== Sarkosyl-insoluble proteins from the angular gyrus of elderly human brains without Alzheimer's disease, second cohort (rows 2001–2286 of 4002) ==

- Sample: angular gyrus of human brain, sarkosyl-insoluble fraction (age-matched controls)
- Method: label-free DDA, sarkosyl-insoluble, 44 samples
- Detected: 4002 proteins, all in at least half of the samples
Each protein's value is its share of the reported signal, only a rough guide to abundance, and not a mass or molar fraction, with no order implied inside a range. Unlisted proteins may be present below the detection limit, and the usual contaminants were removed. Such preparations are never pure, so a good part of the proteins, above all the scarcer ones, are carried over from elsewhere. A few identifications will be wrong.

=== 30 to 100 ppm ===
- A2ML1 Alpha-2-macroglobulin-like protein 1  annotated in: secreted
- ABLIM2 Actin-binding LIM protein 2  annotated in: cytoplasm
- ACTR1B Beta-centractin  annotated in: cytoplasm and cytoskeleton
- ACY3 N-acyl-aromatic-L-amino acid amidohydrolase (carboxylate-forming)  annotated in: apical cell membrane and cytoplasm
- ADCK2 Uncharacterized aarF domain-containing protein kinase 2  annotated in: mitochondrion and membrane
- ADCK5 Uncharacterized aarF domain-containing protein kinase 5  annotated in: membrane
- AEBP1 Adipocyte enhancer-binding protein 1  annotated in: secreted and cytoplasm
- AGA N(4)-(beta-N-acetylglucosaminyl)-L-asparaginase  annotated in: lysosome
- AIMP1 Aminoacyl tRNA synthase complex-interacting multifunctional protein 1  annotated in: nucleus and cytoplasm
- AKAP5 A-kinase anchor protein 5  annotated in: postsynaptic recycling endosome membrane and cell projection
- ALPK3 Alpha-protein kinase 3  annotated in: nucleus
- ANKRD26 Ankyrin repeat domain-containing protein 26
- ANKRD42 Ankyrin repeat domain-containing protein 42
- ARHGAP26 Rho GTPase-activating protein 26  annotated in: endosome membrane and cytoplasm
- ARHGAP4 Rho GTPase-activating protein 4  annotated in: cytoplasm
- ARHGEF2 Rho guanine nucleotide exchange factor 2  annotated in: cytoplasm and cytoskeleton
- ARHGEF4 Rho guanine nucleotide exchange factor 4  annotated in: cytoplasm and cell projection
- ASCC3 Activating signal cointegrator 1 complex subunit 3  annotated in: nucleus and cytoplasm
- BAG3 BAG family molecular chaperone regulator 3  annotated in: nucleus and cytoplasm
- BSCL2 Seipin  annotated in: endoplasmic reticulum and lipid droplet
- C18orf63 Uncharacterized protein C18orf63
- CA14 Carbonic anhydrase 14  annotated in: membrane
- CABIN1 Calcineurin-binding protein cabin-1  annotated in: nucleus
- CAMSAP2 Calmodulin-regulated spectrin-associated protein 2  annotated in: cytoplasm and cytoskeleton
- CAPRIN1 Caprin-1  annotated in: cytoplasm and cytoplasmic ribonucleoprotein granule
- CASP5 Caspase-5
- CASTOR2 Cytosolic arginine sensor for mTORC1 subunit 2  annotated in: cytoplasm and cytosol
- CBLN2 Cerebellin-2  annotated in: secreted
- CBLN4 Cerebellin-4  annotated in: secreted and synapse
- CBX1 Chromobox protein homolog 1  annotated in: nucleus
- CCDC68 Coiled-coil domain-containing protein 68  annotated in: cytoplasm and cytoskeleton
- CCDC80 Coiled-coil domain-containing protein 80  annotated in: secreted and extracellular space
- CCDC90B Coiled-coil domain-containing protein 90B, mitochondrial  annotated in: mitochondrion
- CD300LG CMRF35-like molecule 9  annotated in: apical cell membrane and basolateral cell membrane
- CDC42EP4 Cdc42 effector protein 4  annotated in: endomembrane system and cytoplasm
- CDK13 Cyclin-dependent kinase 13  annotated in: nucleus
- CDK5 Cyclin-dependent kinase 5  annotated in: cytoplasm and nucleus
- CDT1 DNA replication factor Cdt1  annotated in: nucleus and chromosome
- CENPF Centromere protein F  annotated in: cytoplasm and perinuclear region
- CFAP69 Cilia- and flagella-associated protein 69  annotated in: cell projection and cilium
- CHD8 Chromodomain-helicase-DNA-binding protein 8  annotated in: nucleus
- CHMP6 Charged multivesicular body protein 6  annotated in: endomembrane system and endosome membrane
- CIT Citron Rho-interacting kinase  annotated in: cytoplasm
- CLASP1 CLIP-associating protein 1  annotated in: cytoplasm and cytoskeleton
- CLDND1 Claudin domain-containing protein 1  annotated in: cell junction and tight junction
- CLIP1 CAP-Gly domain-containing linker protein 1  annotated in: cytoplasm and cytoskeleton
- CLTCL1 Clathrin heavy chain 2  annotated in: cytoplasmic vesicle membrane and membrane
- CNGB1 Cyclic nucleotide-gated channel beta-1  annotated in: cell membrane and cell projection
- CNTN4 Contactin-4  annotated in: cell membrane and secreted
- COL16A1 Collagen alpha-1(XVI) chain  annotated in: secreted and extracellular space
- COL22A1 Collagen alpha-1(XXII) chain  annotated in: secreted and extracellular space
- COL8A1 Collagen alpha-1(VIII) chain  annotated in: secreted and extracellular space
- COX6C Cytochrome c oxidase subunit 6C  annotated in: mitochondrion
- CST1 Cystatin-SN  annotated in: secreted
- CTSC Dipeptidyl peptidase 1  annotated in: lysosome
- CUTA Protein CutA
- CYB5R1 NADH-cytochrome b5 reductase 1  annotated in: membrane
- D2HGDH D-2-hydroxyglutarate dehydrogenase, mitochondrial  annotated in: mitochondrion
- DACT1 Dapper homolog 1  annotated in: cytoplasm and nucleus
- DCLK2 Serine/threonine-protein kinase DCLK2  annotated in: cytoplasm and cytoskeleton
- DDX46 Probable ATP-dependent RNA helicase DDX46  annotated in: nucleus and cajal body
- DEK Protein DEK  annotated in: nucleus
- DENND5B DENN domain-containing protein 5B  annotated in: membrane
- DEPDC4 DEP domain-containing protein 4
- ECI2 Enoyl-CoA delta isomerase 2  annotated in: mitochondrion and peroxisome
- EIF2B1 Translation initiation factor eIF2B subunit alpha  annotated in: cytoplasm and cytosol
- EIF2B3 Translation initiation factor eIF2B subunit gamma  annotated in: cytoplasm and cytosol
- EIF3D Eukaryotic translation initiation factor 3 subunit D  annotated in: cytoplasm
- EIF3G Eukaryotic translation initiation factor 3 subunit G  annotated in: cytoplasm and nucleus
- EIF4E Eukaryotic translation initiation factor 4E  annotated in: cytoplasm and p-body
- EIF5 Eukaryotic translation initiation factor 5  annotated in: cytoplasm
- ELOA2 Elongin-A2  annotated in: nucleus
- EMILIN3 EMILIN-3  annotated in: secreted and extracellular space
- ENO4 Enolase 4
- EPHA2 Ephrin type-A receptor 2  annotated in: cell membrane and cell projection
- ERH Enhancer of rudimentary homolog  annotated in: nucleus
- FAT2 Protocadherin Fat 2  annotated in: cell membrane and cell junction
- FBP1 Fructose-1,6-bisphosphatase 1
- FBXL16 F-box/LRR-repeat protein 16
- FEM1C Protein fem-1 homolog C
- FKBP15 FK506-binding protein 15  annotated in: cytoplasm and cell projection
- FMN2 Formin-2  annotated in: cytoplasm and cytoskeleton
- FNTA Protein farnesyltransferase/geranylgeranyltransferase type-1 subunit alpha
- FNTB Protein farnesyltransferase subunit beta
- FREM1 FRAS1-related extracellular matrix protein 1  annotated in: secreted and extracellular space
- FRRS1L DOMON domain-containing protein FRRS1L  annotated in: cell membrane and synapse
- FSD1 Fibronectin type III and SPRY domain-containing protein 1  annotated in: cytoplasm and cytoskeleton
- FUCA1 Tissue alpha-L-fucosidase  annotated in: lysosome
- FXYD6 FXYD domain-containing ion transport regulator 6  annotated in: cell membrane
- GABRA1 Gamma-aminobutyric acid receptor subunit alpha-1  annotated in: postsynaptic cell membrane and cell membrane
- GABRB2 Gamma-aminobutyric acid receptor subunit beta-2  annotated in: postsynaptic cell membrane and cell membrane
- GALE UDP-glucose 4-epimerase
- GALNT7 N-acetylgalactosaminyltransferase 7  annotated in: Golgi
- GAMT Guanidinoacetate N-methyltransferase
- GBP2 Guanylate-binding protein 2  annotated in: cytoplasmic vesicle membrane and Golgi
- GGA1 ADP-ribosylation factor-binding protein GGA1  annotated in: Golgi and endosome membrane
- GJA1 Gap junction alpha-1 protein  annotated in: cell membrane and cell junction
- GNAI3 Guanine nucleotide-binding protein G(i) subunit alpha-3  annotated in: cytoplasm and cell membrane
- GPR158 Metabotropic glycine receptor  annotated in: cell membrane and postsynaptic cell membrane
- GVINP1 Interferon-induced very large GTPase 1  annotated in: cytoplasm and cytosol
- GYG2 Glycogenin-2  annotated in: cytoplasm and nucleus
- H1-10 Histone H1.10  annotated in: nucleus and chromosome
- H1-5 Histone H1.5  annotated in: nucleus and chromosome
- HBG2 Hemoglobin subunit gamma-2
- HCFC1 Host cell factor 1  annotated in: cytoplasm and nucleus
- HNRNPUL1 Heterogeneous nuclear ribonucleoprotein U-like protein 1  annotated in: nucleus
- HRAS GTPase HRas  annotated in: cell membrane and Golgi
- HSD17B8 (3R)-3-hydroxyacyl-CoA dehydrogenase  annotated in: mitochondrion
- HSP90AA4P Putative heat shock protein HSP 90-alpha A4  annotated in: cytoplasm
- HSPBP1 Hsp70-binding protein 1
- HYDIN Hydrocephalus-inducing protein homolog  annotated in: cell projection and cilium
- ICE2 Little elongation complex subunit 2  annotated in: nucleus
- IGHV3-20 Immunoglobulin heavy variable 3-20  annotated in: secreted and cell membrane
- IGHV3-64D Immunoglobulin heavy variable 3-64D  annotated in: secreted and cell membrane
- IGHV4-38-2 Immunoglobulin heavy variable 4-38-2  annotated in: secreted and cell membrane
- IGLV1-47 Immunoglobulin lambda variable 1-47  annotated in: secreted and cell membrane
- IGLV3-10 Immunoglobulin lambda variable 3-10  annotated in: secreted and cell membrane
- ITGA6 Integrin alpha-6  annotated in: cell membrane
- KARS1 Lysine--tRNA ligase  annotated in: cytoplasm and cytosol
- KAT6B Histone acetyltransferase KAT6B  annotated in: nucleus
- KCNH1 Voltage-gated delayed rectifier potassium channel KCNH1  annotated in: cell membrane and nucleus
- KDM5A Lysine-specific demethylase 5A  annotated in: nucleus and nucleolus
- KIF22 Kinesin-like protein KIF22  annotated in: nucleus and cytoplasm
- KIF27 Kinesin-like protein KIF27  annotated in: cytoplasm and cytoskeleton
- KIF2A Kinesin-like protein KIF2A  annotated in: cytoplasm and cytoskeleton
- KIFC2 Kinesin-like protein KIFC2  annotated in: cytoplasm and cytoskeleton
- KLHL26 Kelch-like protein 26
- KLK6 Kallikrein-6  annotated in: secreted and nucleus
- LAMP1 Lysosome-associated membrane glycoprotein 1  annotated in: lysosome and endosome membrane
- LCA5 Lebercilin  annotated in: cytoplasm and cytoskeleton
- LINGO3 Leucine-rich repeat and immunoglobulin-like domain-containing nogo receptor-interacting protein 3  annotated in: membrane
- LLGL1 Lethal(2) giant larvae protein homolog 1  annotated in: early endosome membrane and Golgi
- LONP1 Lon protease homolog, mitochondrial  annotated in: mitochondrion
- LRRC59 Leucine-rich repeat-containing protein 59  annotated in: microsome membrane and endoplasmic reticulum
- LUZP1 Leucine zipper protein 1  annotated in: cytoplasm and cytoskeleton
- LYPLA1 Acyl-protein thioesterase 1  annotated in: cytoplasm and cell membrane
- MCM8 DNA helicase MCM8  annotated in: nucleus and chromosome
- MDN1 Midasin  annotated in: nucleus and nucleolus
- MECR Enoyl-[acyl-carrier-protein] reductase, mitochondrial  annotated in: mitochondrion and cytoplasm
- MRPL4 Large ribosomal subunit protein uL4m  annotated in: mitochondrion
- MTREX Exosome RNA helicase MTR4  annotated in: nucleus and nucleoplasm
- MYDGF Myeloid-derived growth factor  annotated in: secreted and endoplasmic reticulum
- MYH16 Putative uncharacterized protein MYH16
- MYO1C Unconventional myosin-Ic  annotated in: cytoplasm and nucleus
- MYO5B Unconventional myosin-Vb  annotated in: cytoplasm
- MYO6 Unconventional myosin-VI  annotated in: Golgi and nucleus
- NAV1 Neuron navigator 1  annotated in: cytoplasm and cytoskeleton
- NAV3 Neuron navigator 3  annotated in: nucleus
- NCAPG Condensin complex subunit 3  annotated in: nucleus and cytoplasm
- NCCRP1 F-box only protein 50  annotated in: cytoplasm
- NEURL4 Neuralized-like protein 4  annotated in: cytoplasm and cytoskeleton
- NHERF2 Na(+)/H(+) exchange regulatory cofactor NHE-RF2  annotated in: endomembrane system and nucleus
- NLRC4 NLR family CARD domain-containing protein 4  annotated in: cytoplasm and cytosol
- NLRP6 NACHT, LRR and PYD domains-containing protein 6  annotated in: cytoplasm and cytosol
- NME2 Nucleoside diphosphate kinase B  annotated in: cytoplasm and cell projection
- NOS1 Nitric oxide synthase 1  annotated in: cell membrane and sarcolemma
- NPLOC4 Nuclear protein localization protein 4 homolog  annotated in: cytoplasm and cytosol
- NPTX2 Neuronal pentraxin-2  annotated in: secreted
- NRBP1 Nuclear receptor-binding protein  annotated in: cytoplasm and cell cortex
- NRGN Neurogranin
- NUDT16 U8 snoRNA-decapping enzyme  annotated in: nucleus and nucleoplasm
- NWD2 NACHT and WD repeat domain-containing protein 2
- OBSCN Obscurin  annotated in: cytoplasm and myofibril
- OGN Mimecan  annotated in: secreted and extracellular space
- OLFML1 Olfactomedin-like protein 1  annotated in: secreted
- OPALIN Opalin  annotated in: cell membrane
- OSBP Oxysterol-binding protein 1  annotated in: cytoplasm and cytosol
- PACS1 Phosphofurin acidic cluster sorting protein 1  annotated in: Golgi
- PAIP1 Polyadenylate-binding protein-interacting protein 1  annotated in: cytoplasm
- PAM Peptidyl-glycine alpha-amidating monooxygenase  annotated in: cytoplasmic vesicle and secretory vesicle membrane
- PARPBP PCNA-interacting partner  annotated in: cytoplasm and nucleus
- PCDH1 Protocadherin-1  annotated in: cell junction and cell membrane
- PCDHGA12 Protocadherin gamma-A12  annotated in: cell membrane
- PCNX1 Pecanex-like protein 1  annotated in: membrane
- PDE1B Dual specificity calcium/calmodulin-dependent 3',5'-cyclic nucleotide phosphodiesterase 1B  annotated in: cytoplasm and cytosol
- PDE2A cGMP-dependent 3',5'-cyclic phosphodiesterase  annotated in: cell membrane and mitochondrion
- PFDN4 Prefoldin subunit 4  annotated in: nucleus and cytoplasm
- PFKFB3 6-phosphofructo-2-kinase/fructose-2,6-bisphosphatase 3
- PHPT1 14 kDa phosphohistidine phosphatase  annotated in: cytoplasm
- PHYHIP Phytanoyl-CoA hydroxylase-interacting protein
- PKP3 Plakophilin-3  annotated in: nucleus and cell junction
- PLCL1 Inactive phospholipase C-like protein 1  annotated in: cytoplasm
- PLPBP Pyridoxal phosphate homeostasis protein
- PLPP3 Phospholipid phosphatase 3  annotated in: cell membrane and basolateral cell membrane
- PLSCR4 Phospholipid scramblase 4  annotated in: cell membrane and nucleus
- POP1 Ribonucleases P/MRP protein subunit POP1  annotated in: nucleus and nucleolus
- PPP1R11 E3 ubiquitin-protein ligase PPP1R11
- PPP1R2 Protein phosphatase inhibitor 2
- PPP2CA Serine/threonine-protein phosphatase 2A catalytic subunit alpha isoform  annotated in: cytoplasm and nucleus
- PRKAR1A cAMP-dependent protein kinase type I-alpha regulatory subunit  annotated in: cell membrane
- PTGES2 Prostaglandin E synthase 2  annotated in: Golgi and cytoplasm
- PTGFRN Prostaglandin F2 receptor negative regulator  annotated in: endoplasmic reticulum and Golgi
- PTX3 Pentraxin-related protein PTX3  annotated in: secreted
- PUF60 Poly(U)-binding-splicing factor PUF60  annotated in: nucleus
- PUS10 tRNA pseudouridine synthase Pus10  annotated in: nucleus and cytoplasm
- QARS1 Glutamine--tRNA ligase  annotated in: cytoplasm and cytosol
- RAB27B Ras-related protein Rab-27B  annotated in: membrane and late endosome
- RAB2B Ras-related protein Rab-2B  annotated in: cell membrane and endoplasmic reticulum
- RAB34 Ras-related protein Rab-34  annotated in: cytoplasm and Golgi
- RAC3 Ras-related C3 botulinum toxin substrate 3  annotated in: cytoplasm and endomembrane system
- RANBP1 Ran-specific GTPase-activating protein
- RAP1A Ras-related protein Rap-1A  annotated in: cell membrane and cytoplasm
- RAP2B Ras-related protein Rap-2b  annotated in: recycling endosome membrane
- RARS1 Arginine--tRNA ligase, cytoplasmic  annotated in: cytoplasm and cytosol
- RASSF8 Ras association domain-containing protein 8
- RBM10 RNA-binding protein 10  annotated in: nucleus
- RBM47 RNA-binding protein 47  annotated in: nucleus and cytoplasm
- RECQL ATP-dependent DNA helicase Q1  annotated in: nucleus
- RFTN2 Raftlin-2  annotated in: cell membrane
- RNPS1 RNA-binding protein with serine-rich domain 1  annotated in: nucleus and cytoplasm
- RPL12 Large ribosomal subunit protein uL11  annotated in: cytoplasm
- RPS12 Small ribosomal subunit protein eS12  annotated in: cytoplasm and nucleus
- RPS15A Small ribosomal subunit protein uS8  annotated in: cytoplasm and nucleus
- RPS26 Small ribosomal subunit protein eS26  annotated in: cytoplasm and cytosol
- RUNDC3B RUN domain-containing protein 3B
- S100A4 Protein S100-A4  annotated in: secreted and nucleus
- SCAF1 Splicing factor, arginine/serine-rich 19  annotated in: nucleus
- SCAF11 Protein SCAF11  annotated in: nucleus
- SCAI Protein SCAI  annotated in: membrane and nucleus
- SCARB2 Lysosome membrane protein 2  annotated in: lysosome
- SCN10A Sodium channel protein type 10 subunit alpha  annotated in: cell membrane
- SCN2B Sodium channel regulatory subunit beta-2  annotated in: cell membrane and cell projection
- SEC24C Protein transport protein Sec24C  annotated in: cytoplasmic vesicle and copii-coated vesicle membrane
- SEPSECS O-phosphoseryl-tRNA(Sec) selenium transferase  annotated in: cytoplasm
- SERPINC1 Antithrombin-III  annotated in: secreted and extracellular space
- SF3B1 Splicing factor 3B subunit 1  annotated in: nucleus
- SFN 14-3-3 protein sigma  annotated in: cytoplasm and nucleus
- SLC25A3 Solute carrier family 25 member 3  annotated in: mitochondrion
- SLC25A4 ADP/ATP translocase 1  annotated in: mitochondrion and membrane
- SLC25A5 ADP/ATP translocase 2  annotated in: mitochondrion and membrane
- SLC27A6 Long-chain fatty acid transport protein 6  annotated in: cell membrane and sarcolemma
- SLC8A2 Sodium/calcium exchanger 2  annotated in: cell membrane and basolateral cell membrane
- SLMAP Sarcolemmal membrane-associated protein  annotated in: cell membrane and sarcolemma
- SNX12 Sorting nexin-12  annotated in: membrane
- SNX6 Sorting nexin-6  annotated in: early endosome and early endosome membrane
- SPAG9 C-Jun-amino-terminal kinase-interacting protein 4  annotated in: cytoplasm and perinuclear region
- SPP1 Osteopontin  annotated in: secreted
- SPTB Spectrin beta chain, erythrocytic  annotated in: cytoplasm and cytoskeleton
- SPTLC2 Serine palmitoyltransferase 2  annotated in: endoplasmic reticulum
- SQSTM1 Sequestosome-1  annotated in: cytoplasmic vesicle and autophagosome
- SREK1 Splicing regulatory glutamine/lysine-rich protein 1  annotated in: nucleus
- SRP14 Signal recognition particle 14 kDa protein  annotated in: cytoplasm
- SRRM5 Serine/arginine repetitive matrix protein 5
- SRSF11 Serine/arginine-rich splicing factor 11  annotated in: nucleus
- SRSF3 Serine/arginine-rich splicing factor 3  annotated in: nucleus and cytoplasm
- SUCLG1 Succinate--CoA ligase [ADP/GDP-forming] subunit alpha, mitochondrial  annotated in: mitochondrion
- SYT2 Synaptotagmin-2  annotated in: cytoplasmic vesicle and secretory vesicle
- SYT7 Synaptotagmin-7  annotated in: cell membrane and presynaptic cell membrane
- TARDBP TAR DNA-binding protein 43  annotated in: nucleus and cytoplasm
- TBCC Tubulin-specific chaperone C  annotated in: cytoplasm
- TCIRG1 V-type proton ATPase 116 kDa subunit a 3  annotated in: membrane
- TENM2 Teneurin-2  annotated in: cell membrane and presynaptic cell membrane
- TEX13B Testis-expressed protein 13B
- TFAP2D Transcription factor AP-2-delta  annotated in: nucleus
- TFRC Transferrin receptor protein 1  annotated in: cell membrane and melanosome
- TIMM13 Mitochondrial import inner membrane translocase subunit Tim13  annotated in: mitochondrion
- TINAGL1 Tubulointerstitial nephritis antigen-like  annotated in: secreted
- TMEM151B Transmembrane protein 151B  annotated in: membrane
- TMEM263 Transmembrane protein 263  annotated in: membrane
- TPT1P8 Putative translationally-controlled tumor protein-like protein TPT1P8
- TRAF3IP3 TRAF3-interacting JNK-activating modulator  annotated in: cell membrane and Golgi
- TRIL TLR4 interactor with leucine rich repeats  annotated in: membrane
- TRIP11 Thyroid receptor-interacting protein 11  annotated in: Golgi and cytoplasm
- TSNAXIP1 Translin-associated factor X-interacting protein 1  annotated in: cytoplasm and perinuclear region
- TSPAN15 Tetraspanin-15  annotated in: cell membrane and late endosome membrane
- TSPYL1 Testis-specific Y-encoded-like protein 1  annotated in: nucleus and nucleolus
- TTC1 Tetratricopeptide repeat protein 1
- TUBB8 Tubulin beta-8 chain  annotated in: cytoplasm and cytoskeleton
- TWF1 Twinfilin-1  annotated in: cytoplasm and cytoskeleton
- TXNDC2 Thioredoxin domain-containing protein 2  annotated in: cytoplasm
- UBN1 Ubinuclein-1  annotated in: nucleus and nucleoplasm
- UBR4 E3 ubiquitin-protein ligase UBR4  annotated in: cytoplasm and cytoskeleton
- UBXN1 UBX domain-containing protein 1  annotated in: cytoplasm
- UFM1 Ubiquitin-fold modifier 1  annotated in: nucleus and cytoplasm
- UQCRC2 Cytochrome b-c1 complex subunit 2, mitochondrial  annotated in: mitochondrion
- USP34 Ubiquitin carboxyl-terminal hydrolase 34
- USP40 Ubiquitin carboxyl-terminal hydrolase 40
- USP9X Ubiquitin carboxyl-terminal hydrolase 9X  annotated in: cytoplasm and cytosol
- VDAC3 Non-selective voltage-gated ion channel VDAC3  annotated in: mitochondrion and membrane
- VIL1 Villin-1  annotated in: cytoplasm and cytoskeleton
- WDR45B WD repeat domain phosphoinositide-interacting protein 3  annotated in: preautophagosomal structure and lysosome
- XPOT Exportin-T  annotated in: nucleus and cytoplasm
- ZC3H12D Probable ribonuclease ZC3H12D  annotated in: cytoplasm and p-body
- ZNF365 Protein ZNF365  annotated in: cytoplasm and cytoskeleton
- ZNF703 Zinc finger protein 703  annotated in: nucleus and cytoplasm
- ZNF804B Zinc finger protein 804B